Homo sapiens Homeobox protein Hox-A7 (HOXA7)

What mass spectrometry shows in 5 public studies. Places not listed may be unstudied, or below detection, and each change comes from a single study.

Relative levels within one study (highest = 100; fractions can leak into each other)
  SEM cells 100, KOPN-8 cells 91, Jurkat cells 66, MOLT-3 cells 62, down to NALL-1 cells 20

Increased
  metastatic vs primary tumour, in fresh frozen synovial sarcoma tumours from patients: 2.6× (n=3)

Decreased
  triciribine (6 h) vs DMSO (6 h), in human ALL-SIL T-cell acute lymphoblastic leukemia cells: 1.3× (n=4)
  MERS-CoV infection (24 h) vs mock, in human Huh7 hepatoma cells: 1.6× (n=3)
  SW620 vs SW480 cells, in human SW620 colorectal adenocarcinoma cells vs human SW480 colorectal adenocarcinoma cells: 1.6× (n=3)